Proteome of uninduced human mesenchymal stem cells carrying an inducible YFP-ATXN1(Q82) transgene [1-370 of 3331]

Human mesenchymal stem cells were engineered with a Sleeping Beauty transposon that carries a doxycycline-inducible (Tet-On) gene for YFP-tagged ataxin-1 with an expanded 82-glutamine tract. This is the polyglutamine expansion that causes spinocerebellar ataxia type 1. When induced, the mutant protein forms insoluble intranuclear inclusions. These cells were kept without induction, so they serve as the aggregate-free baseline, and whole cells were lysed for label-free proteomics.

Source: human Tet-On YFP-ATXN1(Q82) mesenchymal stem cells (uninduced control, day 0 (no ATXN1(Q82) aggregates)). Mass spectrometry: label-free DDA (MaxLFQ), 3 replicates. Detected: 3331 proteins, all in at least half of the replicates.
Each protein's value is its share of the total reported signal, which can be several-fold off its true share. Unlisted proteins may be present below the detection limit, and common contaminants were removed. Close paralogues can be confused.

VIM (Vimentin) [P08670]: 6.6%; ACTB (Actin, cytoplasmic 1) [P60709]: 6.5%; MYH9 (Myosin-9) [P35579]: 2.7%; FLNA (Filamin-A) [P21333]: 2.2%; PKM (Pyruvate kinase PKM) [P14618]: 2%; ANXA2/ANXA2P2 (Annexin A2) [P07355]: 1.9%; GAPDH (Glyceraldehyde-3-phosphate dehydrogenase) [P04406]: 1.7%; TAGLN (Transgelin) [Q01995]: 1.3%; ACTN1 (Alpha-actinin-1) [P12814]: 1.3%; ACTA2 (Actin, aortic smooth muscle) [P62736]: 1.2%; TUBA1B (Tubulin alpha-1B chain) [P68363]: 1.2%; EEF1A1/EEF1A1P5 (Elongation factor 1-alpha 1) [P68104]: 1.1%; FLNC (Filamin-C) [Q14315]: 0.9%; PLEC (Plectin) [Q15149]: 0.88%; LGALS1 (Galectin-1) [P09382]: 0.88%; ENO1 (Alpha-enolase) [P06733]: 0.79%; HSPA8 (Heat shock cognate 71 kDa protein) [P11142]: 0.79%; EEF2 (Elongation factor 2) [P13639]: 0.71%; ALDOA (Fructose-bisphosphate aldolase A) [P04075]: 0.69%; ANXA1 (Annexin A1) [P04083]: 0.68%; P4HB (Protein disulfide-isomerase) [P07237]: 0.65%; AHNAK (Neuroblast differentiation-associated protein AHNAK) [Q09666]: 0.64%; FLNB (Filamin-B) [O75369]: 0.63%; HSPA5 (Endoplasmic reticulum chaperone BiP) [P11021]: 0.63%.
TUBB2A (Tubulin beta-2A chain) [Q13885]: 0.63%; HSP90AB1 (Heat shock protein HSP 90-beta) [P08238]: 0.63%; ANXA5 (Annexin A5) [P08758]: 0.61%; HSP90B1 (Endoplasmin) [P14625]: 0.6%; CKAP4 (Cytoskeleton-associated protein 4) [Q07065]: 0.59%; CALR (Calreticulin) [P27797]: 0.56%; CFL1 (Cofilin-1) [P23528]: 0.55%; TPM1 (Tropomyosin alpha-1 chain) [P09493]: 0.55%; TLN1 (Talin-1) [Q9Y490]: 0.53%; PFN1 (Profilin-1) [P07737]: 0.52%; CLTC (Clathrin heavy chain 1) [Q00610]: 0.51%; ACTN4 (Alpha-actinin-4) [O43707]: 0.48%; PDIA3 (Protein disulfide-isomerase A3) [P30101]: 0.46%; SERPINH1 (Serpin H1) [P50454]: 0.45%; ANXA6 (Annexin A6) [P08133]: 0.45%; LDHA (L-lactate dehydrogenase A chain) [P00338]: 0.44%; H4C1 (Histone H4) [P62805]: 0.41%; PRDX1 (Peroxiredoxin-1) [Q06830]: 0.4%; PPIA (Peptidyl-prolyl cis-trans isomerase A) [P62937]: 0.4%; TPI1 (Triosephosphate isomerase) [P60174]: 0.4%; PGK1 (Phosphoglycerate kinase 1) [P00558]: 0.39%; CALD1 (Caldesmon) [Q05682]: 0.39%; MSN (Moesin) [P26038]: 0.38%; UCHL1 (Ubiquitin carboxyl-terminal hydrolase isozyme L1) [P09936]: 0.37%.
RPS27A/UBA52/UBB/… (Ubiquitin-ribosomal protein eS31 fusion protein) [P62979]: 0.35%; TUBB6 (Tubulin beta-6 chain) [Q9BUF5]: 0.34%; LMNA (Prelamin-A/C) [P02545]: 0.34%; VCL (Vinculin) [P18206]: 0.33%; HSPB1 (Heat shock protein beta-1) [P04792]: 0.32%; MYL6 (Myosin light polypeptide 6) [P60660]: 0.31%; YWHAZ (14-3-3 protein zeta/delta) [P63104]: 0.3%; PPIB (Peptidyl-prolyl cis-trans isomerase B) [P23284]: 0.3%; COL1A1 (Collagen alpha-1(I) chain) [P02452]: 0.3%; SPTAN1 (Spectrin alpha chain, non-erythrocytic 1) [Q13813]: 0.3%; SPTBN1 (Spectrin beta chain, non-erythrocytic 1) [Q01082]: 0.29%; CALU (Calumenin) [O43852]: 0.29%; TPM4 (Tropomyosin alpha-4 chain) [P67936]: 0.29%; PRDX6 (Peroxiredoxin-6) [P30041]: 0.27%; DYNC1H1 (Cytoplasmic dynein 1 heavy chain 1) [Q14204]: 0.26%; VCP (Transitional endoplasmic reticulum ATPase) [P55072]: 0.25%; TAGLN2 (Transgelin-2) [P37802]: 0.24%; YWHAE (14-3-3 protein epsilon) [P62258]: 0.24%; EIF4A1 (Eukaryotic initiation factor 4A-I) [P60842]: 0.24%; MYL12A/MYL12B (Myosin regulatory light chain 12A) [P19105]: 0.23%; TUBB (Tubulin beta chain) [P07437]: 0.22%; FN1 (Fibronectin) [P02751]: 0.22%; ATP5F1B (ATP synthase F(1) complex subunit beta, mitochondrial) [P06576]: 0.22%; H2BC13/H2BC14/H2BC15/… (Histone H2B type 1-L) [Q99880]: 0.22%.
GSTP1 (Glutathione S-transferase P) [P09211]: 0.22%; CAP1 (Adenylyl cyclase-associated protein 1) [Q01518]: 0.21%; GANAB (Neutral alpha-glucosidase AB) [Q14697]: 0.21%; H2AC14/H2AC12/H2AJ/… (Histone H2A type 1-J) [Q99878]: 0.21%; TUBB4B (Tubulin beta-4B chain) [P68371]: 0.2%; EEF1G (Elongation factor 1-gamma) [P26641]: 0.2%; WDR1 (WD repeat-containing protein 1) [O75083]: 0.2%; S100A6 (Protein S100-A6) [P06703]: 0.2%; IQGAP1 (Ras GTPase-activating-like protein IQGAP1) [P46940]: 0.19%; UBA1 (Ubiquitin-like modifier-activating enzyme 1) [P22314]: 0.19%; NME1 (Nucleoside diphosphate kinase A) [P15531]: 0.19%; PGAM1 (Phosphoglycerate mutase 1) [P18669]: 0.18%; FSCN1 (Fascin) [Q16658]: 0.18%; PLS3 (Plastin-3) [P13797]: 0.18%; HSP90AA1 (Heat shock protein HSP 90-alpha) [P07900]: 0.17%; ATP5F1A (ATP synthase F(1) complex subunit alpha, mitochondrial) [P25705]: 0.17%; HSPD1 (60 kDa heat shock protein, mitochondrial) [P10809]: 0.17%; TGM2 (Protein-glutamine gamma-glutamyltransferase 2) [P21980]: 0.17%; S100A11 (Protein S100-A11) [P31949]: 0.17%; RRBP1 (Ribosome-binding protein 1) [Q9P2E9]: 0.17%; MVP (Major vault protein) [Q14764]: 0.17%; CALM3/CALM2/CALM1 (Calmodulin-3) [P0DP25]: 0.16%; COL1A2 (Collagen alpha-2(I) chain) [P08123]: 0.16%; PDIA4 (Protein disulfide-isomerase A4) [P13667]: 0.16%.
PLOD2 (Procollagen-lysine,2-oxoglutarate 5-dioxygenase 2) [O00469]: 0.16%; RPSA (Small ribosomal subunit protein uS2) [P08865]: 0.15%; MYOF (Myoferlin) [Q9NZM1]: 0.15%; CANX (Calnexin) [P27824]: 0.15%; NPM1 (Nucleophosmin) [P06748]: 0.15%; RPS3 (Small ribosomal subunit protein uS3) [P23396]: 0.15%; TXNDC5 (Thioredoxin domain-containing protein 5) [Q8NBS9]: 0.15%; RPS4X (Small ribosomal subunit protein eS4, X isoform) [P62701]: 0.14%; ACLY (ATP-citrate synthase) [P53396]: 0.14%; LDHB (L-lactate dehydrogenase B chain) [P07195]: 0.14%; HNRNPA2B1 (Heterogeneous nuclear ribonucleoproteins A2/B1) [P22626]: 0.14%; FKBP10 (Peptidyl-prolyl cis-trans isomerase FKBP10) [Q96AY3]: 0.14%; RPN1 (Dolichyl-diphosphooligosaccharide--protein glycosyltransferase subunit 1) [P04843]: 0.14%; EIF5A/EIF5AL1 (Eukaryotic translation initiation factor 5A-1) [P63241]: 0.14%; RCN1 (Reticulocalbin-1) [Q15293]: 0.14%; SND1 (Staphylococcal nuclease domain-containing protein 1) [Q7KZF4]: 0.13%; HSPA9 (Stress-70 protein, mitochondrial) [P38646]: 0.13%; RACK1 (Small ribosomal subunit protein RACK1) [P63244]: 0.13%; ITGB1 (Integrin beta-1) [P05556]: 0.13%; H3-3A (Histone H3.3) [P84243]: 0.13%; CLIC1 (Chloride intracellular channel protein 1) [O00299]: 0.13%; P4HA1 (Prolyl 4-hydroxylase subunit alpha-1) [P13674]: 0.13%; RPL6 (Large ribosomal subunit protein eL6) [Q02878]: 0.12%; PDIA6 (Protein disulfide-isomerase A6) [Q15084]: 0.12%.
FASN (Fatty acid synthase) [P49327]: 0.12%; KRT8 (Keratin, type II cytoskeletal 8) [P05787]: 0.12%; ARF4 (ADP-ribosylation factor 4) [P18085]: 0.12%; RPL4 (Large ribosomal subunit protein uL4) [P36578]: 0.12%; MDH2 (Malate dehydrogenase, mitochondrial) [P40926]: 0.12%; COPA (Coatomer subunit alpha) [P53621]: 0.12%; NME2 (Nucleoside diphosphate kinase B) [P22392]: 0.12%; GDI2 (Rab GDP dissociation inhibitor beta) [P50395]: 0.12%; RPL3 (Large ribosomal subunit protein uL3) [P39023]: 0.12%; TKT (Transketolase) [P29401]: 0.12%; MAP1B (Microtubule-associated protein 1B) [P46821]: 0.12%; RPL7 (Large ribosomal subunit protein uL30) [P18124]: 0.12%; HNRNPK (Heterogeneous nuclear ribonucleoprotein K) [P61978]: 0.11%; SLC25A6 (ADP/ATP translocase 3) [P12236]: 0.11%; HDLBP (Vigilin) [Q00341]: 0.11%; RPLP0/RPLP0P6 (Large ribosomal subunit protein uL10) [P05388]: 0.11%; CTSB (Cathepsin B) [P07858]: 0.11%; AKR1B1 (Aldo-keto reductase family 1 member B1) [P15121]: 0.11%; RPS9 (Small ribosomal subunit protein uS4) [P46781]: 0.11%; ACTR3 (Actin-related protein 3) [P61158]: 0.11%; HNRNPA1/HNRNPA1L2/HNRNPA1L3 (Heterogeneous nuclear ribonucleoprotein A1) [P09651]: 0.11%; RTN4 (Reticulon-4) [Q9NQC3]: 0.11%; CSE1L (Exportin-2) [P55060]: 0.11%; VDAC1 (Non-selective voltage-gated ion channel VDAC1) [P21796]: 0.11%.
CSRP1 (Cysteine and glycine-rich protein 1) [P21291]: 0.11%; RPS3A (Small ribosomal subunit protein eS1) [P61247]: 0.11%; GARS1 (Glycine--tRNA ligase) [P41250]: 0.11%; SOD2 (Superoxide dismutase [Mn], mitochondrial) [P04179]: 0.11%; RCN3 (Reticulocalbin-3) [Q96D15]: 0.1%; CCT3 (T-complex protein 1 subunit gamma) [P49368]: 0.1%; RPS8 (Small ribosomal subunit protein eS8) [P62241]: 0.1%; TXNRD1 (Thioredoxin reductase 1, cytoplasmic) [Q16881]: 0.1%; CAPN2 (Calpain-2 catalytic subunit) [P17655]: 0.099%; CCT8 (T-complex protein 1 subunit theta) [P50990]: 0.098%; RPLP2 (Large ribosomal subunit protein P2) [P05387]: 0.098%; RPS2 (Small ribosomal subunit protein uS5) [P15880]: 0.097%; PLIN3 (Perilipin-3) [O60664]: 0.096%; RPN2 (Dolichyl-diphosphooligosaccharide--protein glycosyltransferase subunit 2) [P04844]: 0.094%; HSPA1B/HSPA1A (Heat shock 70 kDa protein 1B) [P0DMV9]: 0.093%; KRT18 (Keratin, type I cytoskeletal 18) [P05783]: 0.093%; RPS18 (Small ribosomal subunit protein uS13) [P62269]: 0.093%; ZYX (Zyxin) [Q15942]: 0.092%; CLIC4 (Chloride intracellular channel protein 4) [Q9Y696]: 0.092%; YWHAQ (14-3-3 protein theta) [P27348]: 0.091%; COTL1 (Coactosin-like protein) [Q14019]: 0.09%; CNN2 (Calponin-2) [Q99439]: 0.09%; SH3BGRL3 (SH3 domain-binding glutamic acid-rich-like protein 3) [Q9H299]: 0.089%; EEF1D (Elongation factor 1-delta) [P29692]: 0.089%.
MAP4 (Microtubule-associated protein 4) [P27816]: 0.088%; PSAP (Prosaposin) [P07602]: 0.087%; CCT2 (T-complex protein 1 subunit beta) [P78371]: 0.086%; ARPC2 (Actin-related protein 2/3 complex subunit 2) [O15144]: 0.086%; YWHAB (14-3-3 protein beta/alpha) [P31946]: 0.085%; HYOU1 (Hypoxia up-regulated protein 1) [Q9Y4L1]: 0.085%; RPS12 (Small ribosomal subunit protein eS12) [P25398]: 0.084%; THBS1 (Thrombospondin-1) [P07996]: 0.084%; CYB5R3 (NADH-cytochrome b5 reductase 3) [P00387]: 0.084%; CTSD (Cathepsin D) [P07339]: 0.083%; HNRNPU (Heterogeneous nuclear ribonucleoprotein U) [Q00839]: 0.083%; GSTO1 (Glutathione S-transferase omega-1) [P78417]: 0.082%; KPNB1 (Importin subunit beta-1) [Q14974]: 0.082%; RPL10A (Large ribosomal subunit protein uL1) [P62906]: 0.082%; DPYSL3 (Dihydropyrimidinase-related protein 3) [Q14195]: 0.082%; ALDH1A3 (Retinaldehyde dehydrogenase 3) [P47895]: 0.081%; COPG1 (Coatomer subunit gamma-1) [Q9Y678]: 0.081%; NCL (Nucleolin) [P19338]: 0.081%; P4HA2 (Prolyl 4-hydroxylase subunit alpha-2) [O15460]: 0.08%; EPRS1 (Bifunctional glutamate/proline--tRNA ligase) [P07814]: 0.08%; RNH1 (Ribonuclease inhibitor) [P13489]: 0.08%; MYH10 (Myosin-10) [P35580]: 0.079%; CCT5 (T-complex protein 1 subunit epsilon) [P48643]: 0.078%; CCT4 (T-complex protein 1 subunit delta) [P50991]: 0.078%.
COPB2 (Coatomer subunit beta') [P35606]: 0.077%; LASP1 (LIM and SH3 domain protein 1) [Q14847]: 0.077%; ARHGDIA (Rho GDP-dissociation inhibitor 1) [P52565]: 0.076%; RAN (GTP-binding nuclear protein Ran) [P62826]: 0.076%; ATP2A2 (Sarcoplasmic/endoplasmic reticulum calcium ATPase 2) [P16615]: 0.076%; RPL5 (Large ribosomal subunit protein uL18) [P46777]: 0.076%; RPS11 (Small ribosomal subunit protein uS17) [P62280]: 0.076%; PDLIM5 (PDZ and LIM domain protein 5) [Q96HC4]: 0.075%; RPS13 (Small ribosomal subunit protein uS15) [P62277]: 0.075%; PRDX2 (Peroxiredoxin-2) [P32119]: 0.075%; RPL7A (Large ribosomal subunit protein eL8) [P62424]: 0.075%; COPB1 (Coatomer subunit beta) [P53618]: 0.075%; TALDO1 (Transaldolase) [P37837]: 0.073%; RPL12 (Large ribosomal subunit protein uL11) [P30050]: 0.073%; EEF1B2 (Elongation factor 1-beta) [P24534]: 0.073%; COL12A1 (Collagen alpha-1(XII) chain) [Q99715]: 0.072%; HK1 (Hexokinase-1) [P19367]: 0.072%; RPS14 (Small ribosomal subunit protein uS11) [P62263]: 0.072%; TPM3 (Tropomyosin alpha-3 chain) [P06753]: 0.071%; COL3A1 (Collagen alpha-1(III) chain) [P02461]: 0.071%; PAPSS2 (Bifunctional 3'-phosphoadenosine 5'-phosphosulfate synthase 2) [O95340]: 0.071%; GSN (Gelsolin) [P06396]: 0.071%; PABPC1 (Polyadenylate-binding protein 1) [P11940]: 0.07%; YBX1 (Y-box-binding protein 1) [P67809]: 0.07%.
DBN1 (Drebrin) [Q16643]: 0.07%; VDAC2 (Non-selective voltage-gated ion channel VDAC2) [P45880]: 0.07%; PEBP1 (Phosphatidylethanolamine-binding protein 1) [P30086]: 0.069%; DDX3X (ATP-dependent RNA helicase DDX3X) [O00571]: 0.069%; ACTR2 (Actin-related protein 2) [P61160]: 0.068%; TCP1 (T-complex protein 1 subunit alpha) [P17987]: 0.068%; GPI (Glucose-6-phosphate isomerase) [P06744]: 0.068%; HSPA4 (Heat shock 70 kDa protein 4) [P34932]: 0.068%; HNRNPA3 (Heterogeneous nuclear ribonucleoprotein A3) [P51991]: 0.067%; RPL18 (Large ribosomal subunit protein eL18) [Q07020]: 0.067%; RPL8 (Large ribosomal subunit protein uL2) [P62917]: 0.067%; RPL23A (Large ribosomal subunit protein uL23) [P62750]: 0.067%; TXN (Thioredoxin) [P10599]: 0.067%; GFPT1 (Glutamine--fructose-6-phosphate aminotransferase [isomerizing] 1) [Q06210]: 0.066%; FHL2 (Four and a half LIM domains protein 2) [Q14192]: 0.066%; RPS20 (Small ribosomal subunit protein uS10) [P60866]: 0.066%; PRDX4 (Peroxiredoxin-4) [Q13162]: 0.066%; PPP2R1A (Serine/threonine-protein phosphatase 2A 65 kDa regulatory subunit A alpha isoform) [P30153]: 0.065%; RHOA (Transforming protein RhoA) [P61586]: 0.065%; SEC31A (Protein transport protein Sec31A) [O94979]: 0.065%; PRKCSH (Glucosidase 2 subunit beta) [P14314]: 0.064%; AHSA1 (Activator of 90 kDa heat shock protein ATPase homolog 1) [O95433]: 0.064%; PCBP1 (Poly(rC)-binding protein 1) [Q15365]: 0.064%; STIP1 (Stress-induced-phosphoprotein 1) [P31948]: 0.063%.
PARK7 (Parkinson disease protein 7) [Q99497]: 0.063%; PSMD2 (26S proteasome non-ATPase regulatory subunit 2) [Q13200]: 0.062%; IPO5 (Importin-5) [O00410]: 0.062%; CTPS1 (CTP synthase 1) [P17812]: 0.062%; DSTN (Destrin) [P60981]: 0.062%; RPL27 (Large ribosomal subunit protein eL27) [P61353]: 0.062%; RAB1A (Ras-related protein Rab-1A) [P62820]: 0.061%; MYO1C (Unconventional myosin-Ic) [O00159]: 0.061%; PLOD1 (Procollagen-lysine,2-oxoglutarate 5-dioxygenase 1) [Q02809]: 0.061%; SYNCRIP (Heterogeneous nuclear ribonucleoprotein Q) [O60506]: 0.06%; HADHA (Trifunctional enzyme subunit alpha, mitochondrial) [P40939]: 0.06%; NPEPPS (Puromycin-sensitive aminopeptidase) [P55786]: 0.06%; CSTB (Cystatin-B) [P04080]: 0.06%; CD44 (CD44 antigen) [P16070]: 0.06%; CCT6A (T-complex protein 1 subunit zeta) [P40227]: 0.059%; SEC23A (Protein transport protein Sec23A) [Q15436]: 0.059%; PFKP (ATP-dependent 6-phosphofructokinase, platelet type) [Q01813]: 0.059%; EIF4G1 (Eukaryotic translation initiation factor 4 gamma 1) [Q04637]: 0.059%; LRRC59 (Leucine-rich repeat-containing protein 59) [Q96AG4]: 0.059%; SERPINE1 (Plasminogen activator inhibitor 1) [P05121]: 0.059%; PDLIM7 (PDZ and LIM domain protein 7) [Q9NR12]: 0.058%; YWHAG (14-3-3 protein gamma) [P61981]: 0.058%; RPL31 (Large ribosomal subunit protein eL31) [P62899]: 0.058%; HNRNPM (Heterogeneous nuclear ribonucleoprotein M) [P52272]: 0.058%.
CAVIN1 (Caveolae-associated protein 1) [Q6NZI2]: 0.058%; RPL9 (Large ribosomal subunit protein uL6) [P32969]: 0.057%; COL6A1 (Collagen alpha-1(VI) chain) [P12109]: 0.057%; RPS7 (Small ribosomal subunit protein eS7) [P62081]: 0.057%; UGDH (UDP-glucose 6-dehydrogenase) [O60701]: 0.057%; G6PD (Glucose-6-phosphate 1-dehydrogenase) [P11413]: 0.056%; UGP2 (UTP--glucose-1-phosphate uridylyltransferase) [Q16851]: 0.056%; AP2B1 (AP-2 complex subunit beta) [P63010]: 0.056%; RPS19 (Small ribosomal subunit protein eS19) [P39019]: 0.055%; HNRNPH1 (Heterogeneous nuclear ribonucleoprotein H) [P31943]: 0.055%; TUBA1A/TUBA3D/TUBA3C/… (Tubulin alpha-1A chain) [Q71U36]: 0.055%; ITGA2 (Integrin alpha-2) [P17301]: 0.055%; ARCN1 (Coatomer subunit delta) [P48444]: 0.055%; SPARC (SPARC) [P09486]: 0.054%; RPL27A (Large ribosomal subunit protein uL15) [P46776]: 0.054%; RPS16 (Small ribosomal subunit protein uS9) [P62249]: 0.054%; LRP1 (Prolow-density lipoprotein receptor-related protein 1) [Q07954]: 0.054%; ALDH18A1 (Delta-1-pyrroline-5-carboxylate synthase) [P54886]: 0.054%; CNN3 (Calponin-3) [Q15417]: 0.054%; RPS6 (Small ribosomal subunit protein eS6) [P62753]: 0.053%; RPS5 (Small ribosomal subunit protein uS7) [P46782]: 0.053%; PTBP1 (Polypyrimidine tract-binding protein 1) [P26599]: 0.053%; CAPZB (F-actin-capping protein subunit beta) [P47756]: 0.053%; SLC25A3 (Solute carrier family 25 member 3) [Q00325]: 0.052%.
GNAI2 (Guanine nucleotide-binding protein G(i) subunit alpha-2) [P04899]: 0.052%; PRKDC (DNA-dependent protein kinase catalytic subunit) [P78527]: 0.052%; A0A1W2PNV4 (Actin-related protein 2/3 complex subunit 1A): 0.052%; SLC3A2 (Amino acid transporter heavy chain SLC3A2) [P08195]: 0.052%; EIF3A (Eukaryotic translation initiation factor 3 subunit A) [Q14152]: 0.052%; IARS1 (Isoleucine--tRNA ligase, cytoplasmic) [P41252]: 0.052%; XRCC6 (X-ray repair cross-complementing protein 6) [P12956]: 0.052%; RPL13 (Large ribosomal subunit protein eL13) [P26373]: 0.051%; PGM1 (Phosphoglucomutase-1) [P36871]: 0.051%; NT5E (5'-nucleotidase) [P21589]: 0.051%; RPL17 (Large ribosomal subunit protein uL22) [P18621]: 0.05%; MDH1 (Malate dehydrogenase, cytoplasmic) [P40925]: 0.049%; DDOST (Dolichyl-diphosphooligosaccharide--protein glycosyltransferase 48 kDa subunit) [P39656]: 0.049%; RAB7A (Ras-related protein Rab-7a) [P51149]: 0.049%; HNRNPC/HNRNPCL4/HNRNPCL1/… (Heterogeneous nuclear ribonucleoproteins C1/C2) [P07910]: 0.049%; GLS (Glutaminase kidney isoform, mitochondrial) [O94925]: 0.049%; GBE1 (1,4-alpha-glucan-branching enzyme) [Q04446]: 0.049%; PDCD6IP (Programmed cell death 6-interacting protein) [Q8WUM4]: 0.048%; CAPNS1 (Calpain small subunit 1) [P04632]: 0.048%; TUFM (Elongation factor Tu, mitochondrial) [P49411]: 0.048%; SEPTIN2 (Septin-2) [Q15019]: 0.048%; ILF3 (Interleukin enhancer-binding factor 3) [Q12906]: 0.048%; CTTN (Src substrate cortactin) [Q14247]: 0.048%; RPL30 (Large ribosomal subunit protein eL30) [P62888]: 0.048%.
ATIC (Bifunctional purine biosynthesis protein ATIC) [P31939]: 0.047%; CORO1C (Coronin-1C) [Q9ULV4]: 0.047%; LMAN1 (Protein ERGIC-53) [P49257]: 0.047%; AHCY (Adenosylhomocysteinase) [P23526]: 0.047%; TARS1 (Threonine--tRNA ligase 1, cytoplasmic) [P26639]: 0.047%; P3H1 (Prolyl 3-hydroxylase 1) [Q32P28]: 0.046%; RPL26 (Large ribosomal subunit protein uL24) [P61254]: 0.046%; DPYSL2 (Dihydropyrimidinase-related protein 2) [Q16555]: 0.046%; CAPN1 (Calpain-1 catalytic subunit) [P07384]: 0.046%; RPL10 (Large ribosomal subunit protein uL16) [P27635]: 0.046%; RPL22 (Large ribosomal subunit protein eL22) [P35268]: 0.046%; SEPTIN9 (Septin-9) [Q9UHD8]: 0.046%; DDX39B (Spliceosome RNA helicase DDX39B) [Q13838]: 0.046%; HSPH1 (Heat shock protein 105 kDa) [Q92598]: 0.045%; CAND1 (Cullin-associated NEDD8-dissociated protein 1) [Q86VP6]: 0.045%; PGD (6-phosphogluconate dehydrogenase, decarboxylating) [P52209]: 0.045%; KIF5B (Kinesin-1 heavy chain) [P33176]: 0.045%; SOD1 (Superoxide dismutase [Cu-Zn]) [P00441]: 0.044%; NNMT (Nicotinamide N-methyltransferase) [P40261]: 0.044%; YARS1 (Tyrosine--tRNA ligase, cytoplasmic) [P54577]: 0.044%; PRDX5 (Peroxiredoxin-5, mitochondrial) [P30044]: 0.044%; COL6A3 (Collagen alpha-3(VI) chain) [P12111]: 0.044%; RPL23 (Large ribosomal subunit protein uL14) [P62829]: 0.044%; HSPE1 (10 kDa heat shock protein, mitochondrial) [P61604]: 0.044%.
RPL15 (Large ribosomal subunit protein eL15) [P61313]: 0.044%; DDX1 (ATP-dependent RNA helicase DDX1) [Q92499]: 0.043%; CNN1 (Calponin-1) [P51911]: 0.043%; SFPQ (Splicing factor, proline- and glutamine-rich) [P23246]: 0.043%; SEPTIN7 (Septin-7) [Q16181]: 0.043%; CTNNA1 (Catenin alpha-1) [P35221]: 0.042%; NARS1 (Asparagine--tRNA ligase, cytoplasmic) [O43776]: 0.042%; PEA15 (Astrocytic phosphoprotein PEA-15) [Q15121]: 0.042%; LRPPRC (Leucine-rich PPR motif-containing protein, mitochondrial) [P42704]: 0.042%; GCN1 (Stalled ribosome sensor GCN1) [Q92616]: 0.042%; VAT1 (Synaptic vesicle membrane protein VAT-1 homolog) [Q99536]: 0.042%; RPL24 (Large ribosomal subunit protein eL24) [P83731]: 0.042%; RPL11 (Large ribosomal subunit protein uL5) [P62913]: 0.042%; ARPC4 (Actin-related protein 2/3 complex subunit 4) [P59998]: 0.042%; MIF (Macrophage migration inhibitory factor) [P14174]: 0.042%; ARF1/ARF3 (ADP-ribosylation factor 1) [P84077]: 0.041%; RPS15A (Small ribosomal subunit protein uS8) [P62244]: 0.041%; CCT7 (T-complex protein 1 subunit eta) [Q99832]: 0.041%; SARS1 (Serine--tRNA ligase, cytoplasmic) [P49591]: 0.041%; RPL18A (Large ribosomal subunit protein eL20) [Q02543]: 0.041%; RARS1 (Arginine--tRNA ligase, cytoplasmic) [P54136]: 0.041%; THY1 (Thy-1 membrane glycoprotein) [P04216]: 0.041%; USO1 (General vesicular transport factor p115) [O60763]: 0.04%; ARHGAP1 (Rho GTPase-activating protein 1) [Q07960]: 0.04%.
PPP1CA (Serine/threonine-protein phosphatase PP1-alpha catalytic subunit) [P62136]: 0.04%; DSP (Desmoplakin) [P15924]: 0.04%; SEPTIN11 (Septin-11) [Q9NVA2]: 0.04%; PDLIM4 (PDZ and LIM domain protein 4) [P50479]: 0.04%; AKAP12 (A-kinase anchor protein 12) [Q02952]: 0.04%; ANXA4 (Annexin A4) [P09525]: 0.04%; FERMT2 (Fermitin family homolog 2) [Q96AC1]: 0.04%; PYGB (Glycogen phosphorylase, brain form) [P11216]: 0.039%; RPLP1 (Large ribosomal subunit protein P1) [P05386]: 0.039%; RPS25 (Small ribosomal subunit protein eS25) [P62851]: 0.039%.

Vimentin and cytoplasmic actin lead the list, followed by myosin-9, filamins, alpha-actinin and the contractile proteins transgelin and smooth-muscle actin. This cytoskeletal profile is typical of cultured mesenchymal, myofibroblast-like cells. Prominent ER chaperones, including BiP, endoplasmin, calreticulin and the collagen chaperone serpin H1, point to active secretion of extracellular matrix. Values are each protein's share of total measured intensity, not absolute amounts. The three replicates are technical repeats of the same cell material, not independent biological samples.